Pleckstrin homology domain-containing family F member 2 (PLEKHF2), Gallus gallus

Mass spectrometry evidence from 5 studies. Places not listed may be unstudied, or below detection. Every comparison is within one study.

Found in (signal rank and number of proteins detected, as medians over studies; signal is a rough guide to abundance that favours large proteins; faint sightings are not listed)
bursa of Fabricius (Gallus gallus with Reticuloendotheliosis virus)	no. 1300 of 5600 (1 study)
chondrogenic micromass culture	no. 3500 of 5900 (1 study)
liver	no. 3700 of 5300 (1 study)
DT40 cells	no. 4200 of 6100 (1 study)

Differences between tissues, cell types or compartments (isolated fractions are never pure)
Gallus gallus embryo cells | migrasomes (trypsin) vs cell body | 1.6× lower (n=2)